## Caenorhabditis elegans aho-3 – Alpha/beta hydrolase domain-containing protein aho-3

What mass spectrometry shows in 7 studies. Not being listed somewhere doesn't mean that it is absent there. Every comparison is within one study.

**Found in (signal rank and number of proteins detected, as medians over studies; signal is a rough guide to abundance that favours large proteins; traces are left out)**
  whole organism | #2900 of 5300 (1 study)
  whole body | #3400 of 5300 (4 studies, 3100 to 4000)
  L4 larva | #3700 of 6000 (1 study)
  whole animal | #4100 of 6000 (1 study)

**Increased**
  whole Caenorhabditis elegans worms; ufd-3 mutant vs wild type: 1.6-fold (n=3)
  whole adult C. elegans worms; daf-2(e1370) vs wild type, both at day 15 of adulthood: quantified only in daf-2 day 15 (n=4)